PSBQ2 Oxygen-evolving enhancer protein 3-2, chloroplastic in Arabidopsis thaliana [Q41932]

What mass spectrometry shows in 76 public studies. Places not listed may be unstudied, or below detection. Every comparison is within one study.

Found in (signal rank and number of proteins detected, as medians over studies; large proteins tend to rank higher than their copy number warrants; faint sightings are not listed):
• leaf — no. 51 of 2100 (17 studies, middle half 14 to 67)
• shoot — no. 82 of 4400 (5 studies, 18 to 3100)
• seedling — no. 95 of 3800 (19 studies, middle half 65 to 340)
• leaf trichomes — no. 50 of 940 (1 study)
• seedling (Arabidopsis thaliana with Actinacidiphila cocklensis) — no. 85 of 2400 (1 study)
• rosette — no. 110 of 3100 (4 studies, 79 to 200)
• seedling (Arabidopsis thaliana with Actinacidiphila bryophytorum) — no. 100 of 2400 (1 study)
• leaf epidermis (Arabidopsis thaliana with Fusarium graminearum) — no. 150 of 3600 (1 study)
• leaf epidermis — no. 180 of 3700 (1 study)
• whole plant — no. 210 of 4800 (4 studies, 27 to 490)
• phyllosphere (Methylobacterium extorquens with Arabidopsis thaliana) — no. 320 of 2200 (1 study)
• embryo — no. 1200 of 1900 (1 study)
• seed — no. 1900 of 4600 (2 studies, 990 to 2900)
• dry seed — no. 2000 of 2800 (1 study)
• root — no. 3100 of 5400 (2 studies, 810 to 5300)

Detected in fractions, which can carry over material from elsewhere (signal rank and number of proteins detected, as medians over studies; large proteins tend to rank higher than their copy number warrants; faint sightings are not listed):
• leaf, endogenous peptides — no. 2 of 180 (1 study)
• leaf, soluble fraction — no. 10 of 2000 (2 studies, 8 to 13)
• shoot, thylakoids — no. 25 of 2600 (1 study)
• leaf, thylakoid membranes — no. 30 of 1100 (3 studies, 25 to 35)
• leaf, membranes — no. 72 of 2000 (2 studies, 28 to 120)
• leaf, chloroplasts — no. 94 of 1400 (1 study)
• chloroplasts — no. 120 of 2000 (2 studies, 64 to 170)
• seedling, heat-stable proteome — no. 70 of 650 (1 study)
• leaf, ammonium sulfate fraction — no. 130 of 1300 (1 study)
• leaf, thylakoid BN-PAGE band 1 — no. 120 of 460 (1 study)
• leaf, cell wall — no. 270 of 2300 (1 study)
• hypocotyl, cytosol — no. 260 of 1700 (1 study)
• leaf apoplast, apoplastic fluid — no. 250 of 1400 (2 studies, 70 to 420)
• leaf apoplast, apoplastic fluid (Arabidopsis thaliana with Albugo laibachii) — no. 350 of 2000 (1 study)
• leaf apoplast, apoplastic fluid (Arabidopsis thaliana with Albugo candida) — no. 580 of 2000 (1 study)

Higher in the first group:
• YFP-AFP2 overexpression vs Col-0 wild type — dry seeds of Arabidopsis thaliana — 7.6x (n=3)
• YFP-AFP2 overexpression vs dwa1 dwa2 double mutant, both in dwa1 dwa2 background — dry seeds of Arabidopsis thaliana — 19x (n=3)
• 72 h vs 48 h after imbibition — seeds of Arabidopsis thaliana Col-0 — 9.6x (n=3)
• 8 h white light vs 0 h (etiolated) — whole seedlings of Arabidopsis thaliana Col-0 grown 3 days in the dark — 1.9x (n=3)
• 12 h white light vs 0 h (etiolated) — whole seedlings of Arabidopsis thaliana Col-0 grown 3 days in the dark — 3.1x (n=3)
• 24 h white light vs 0 h (etiolated) — whole seedlings of Arabidopsis thaliana Col-0 grown 3 days in the dark — 13x (n=3)
• 48 h white light vs 0 h (etiolated) — whole seedlings of Arabidopsis thaliana Col-0 grown 3 days in the dark — 35x (n=3); this study has 2 more such comparisons
• light-grown vs dark-grown — Arabidopsis thaliana cell suspension cultures — 22x (n=4)

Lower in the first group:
• combined high light and chilling stress (72 h) vs control conditions, in Col-0 — rosette leaves of Arabidopsis thaliana Col-0 plants — 2.2x (n=3)
• ciaf1-1 mutant vs wild type Col-0 — leaves of mature rosette of Arabidopsis thaliana — 1.5x (n=2)
• iron deficiency vs control — rosette leaves of hydroponically grown Arabidopsis thaliana Col-0 plants — 4.4x (n=4)
• simultaneous copper and iron deficiency vs control — rosette leaves of hydroponically grown Arabidopsis thaliana Col-0 plants — 4x (n=4)
• amiNAA10 knockdown vs wild type — leaves of Arabidopsis thaliana — 2.5x (n=3)
• pNHP1 line vs wild type — leaves of 28-day-old Arabidopsis thaliana plants — 1.5x (n=3)
• pNHP2 line vs wild type — leaves of 28-day-old Arabidopsis thaliana plants — 1.6x (n=3)
• gun1-101 clpc1 double mutant (20 days) vs wild type (11 days) — seedlings of Arabidopsis thaliana Col-0 — 6x (n=3)
• bpg2-2 mutant vs wild type — 3-day-old Arabidopsis thaliana seedlings — 4.4x (n=3)
• heterozygous uS10c deletion vs wild type — 3-day-old Arabidopsis thaliana seedlings — 1.9x (n=3)
• bpg2 mutant with heterozygous uS10c deletion vs wild type — 3-day-old Arabidopsis thaliana seedlings — 12x (n=3)
• 150 mM NaCl for 2 days vs untreated, in Col-0 — seedlings of Arabidopsis thaliana Col-0 — 4.4x (n=3)
• cycloheximide (24 h) vs no cycloheximide (24 h), wild type — 15-day-old Arabidopsis thaliana Col-0 seedlings grown on MS agar with 1% sucrose — 2x (n=5)
• lincomycin vs untreated, in Col-0 — 6-day-old Arabidopsis thaliana Col-0 seedlings — 1300x (n=3)
• lincomycin vs untreated, in gun1-102 mutant — 6-day-old Arabidopsis thaliana gun1-102 mutant seedlings — 1300x (n=3)
• var1-1 mutant vs wild type, under cold stress at 12 °C — whole Arabidopsis thaliana plants — quantified only in WT cold (n=3)
• proUBQ10::sfGFP-MfnG (OMY-producing) vs wild type — shoots of 14-day-old Arabidopsis thaliana seedlings grown on MS Gelzan plates — 2.7x (n=3)
• carbon starvation vs control with carbon — Arabidopsis thaliana Col-0 plants — 2.3x (n=4)
• carbon starvation vs control with carbon, in atg5 knockout — Arabidopsis thaliana plants — 7.6x (n=4)
• nitrogen starvation vs control with nitrogen, in atg5 knockout — Arabidopsis thaliana plants — 2.7x (n=4)
• carbon starvation vs control with carbon, in atg7 knockout — Arabidopsis thaliana plants — 6.1x (n=4); this study has 3 more such comparisons

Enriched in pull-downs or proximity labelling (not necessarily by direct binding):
• Turbo-FMT pull-down vs Turbo-YFP pull-down — streptavidin pull-downs of biotinylated proteins from Arabidopsis thaliana seedlings — quantified only in Turbo-FMT (n=3)
• TurboID-ROP6 pull-down vs TurboID-YFP alone, both mock-treated — streptavidin pull-downs from 7-day-old Arabidopsis thaliana seedlings expressing TurboID-Venus-ROP6 vs streptavidin pull-downs from 7-day-old Arabidopsis thaliana seedlings expressing TurboID-YFP — 4x (n=3)

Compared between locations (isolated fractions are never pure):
• purified trichomes vs trichome-depleted leaf — Arabidopsis thaliana — 9.9x lower (n=4)